# Pseudomonas aeruginosa spoT – guanosine-3',5'-bis(diphosphate) 3'-diphosphatase

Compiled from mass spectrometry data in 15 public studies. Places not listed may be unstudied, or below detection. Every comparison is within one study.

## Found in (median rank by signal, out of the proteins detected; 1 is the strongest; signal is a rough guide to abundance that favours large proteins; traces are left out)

* cultured cells (Pseudomonas aeruginosa with Pseudomonas phage phiKZ) | rank 930 of 3000 (2 studies, 800 to 1100)
* cultured cells | rank 1100 of 2900 (12 studies, middle half 790 to 1400)
* cultured cells (Pseudomonas aeruginosa with Pseudomonas phage WCHPA-P1) | rank 1800 of 3400 (1 study)
* intracellular in epithelial cells (Pseudomonas aeruginosa with Homo sapiens) | rank 2700 of 4200 (1 study)

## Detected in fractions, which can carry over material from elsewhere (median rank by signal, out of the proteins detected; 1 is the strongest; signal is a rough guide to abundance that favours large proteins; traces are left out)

* cultured cells, extracellular vesicles | rank 460 of 1800 (1 study)